Title: ISOC2 (Isochorismatase domain-containing protein) in Cavia porcellus

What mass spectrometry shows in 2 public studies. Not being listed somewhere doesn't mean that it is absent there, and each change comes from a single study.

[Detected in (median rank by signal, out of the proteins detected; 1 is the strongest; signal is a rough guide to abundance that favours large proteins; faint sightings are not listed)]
• retina  no. 2800 of 6600 (1 study)
• choroid  no. 3000 of 6700 (1 study)

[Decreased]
• aortic constriction plus isoproterenol heart failure vs sham control, in left ventricle free wall of guinea pig hearts: 1.6× (n=4)